IGKV1-33 (Immunoglobulin kappa variable 1-33) in Homo sapiens

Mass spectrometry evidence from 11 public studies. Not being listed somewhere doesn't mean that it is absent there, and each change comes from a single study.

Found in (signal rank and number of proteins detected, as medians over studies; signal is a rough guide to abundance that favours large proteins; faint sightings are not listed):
blood plasma (Homo sapiens with Severe acute respiratory syndrome coronavirus 2)  no. 18 of 290 (1 study)
thoracic aorta  no. 600 of 6800 (1 study)
wound fluid  no. 350 of 750 (1 study)
bronchoalveolar lavage fluid  no. 790 of 2800 (2 studies, 620 to 970)
saliva  no. 440 of 780 (2 studies, 430 to 460)
aqueous humor  no. 460 of 780 (1 study)
cerebrospinal fluid  no. 570 of 1000 (2 studies, 450 to 690)
bronchoalveolar lavage fluid (Homo sapiens with Severe acute respiratory syndrome coronavirus 2)  no. 480 of 720 (1 study)
ovary  no. 1100 of 2300 (1 study)

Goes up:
CKD stage 3 vs healthy controls [urine of adult people]: 2.7-fold (n=6)
CKD stage 5 vs healthy controls [urine of adult people]: 3.2-fold (n=6)